# Pseudomonas aeruginosa pvdN, PvdN

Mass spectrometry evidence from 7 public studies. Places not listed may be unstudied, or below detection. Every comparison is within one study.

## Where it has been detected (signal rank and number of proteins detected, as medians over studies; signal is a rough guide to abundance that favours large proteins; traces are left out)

pellicle biofilm [no. 240 of 1800 (1 study)]
cultured cells [no. 1100 of 3000 (6 studies, 600 to 2700)]
cultured cells (Pseudomonas aeruginosa with Pseudomonas phage phiKZ) [no. 1600 of 2700 (1 study)]
intracellular in epithelial cells (Pseudomonas aeruginosa with Homo sapiens) [no. 2200 of 4200 (1 study)]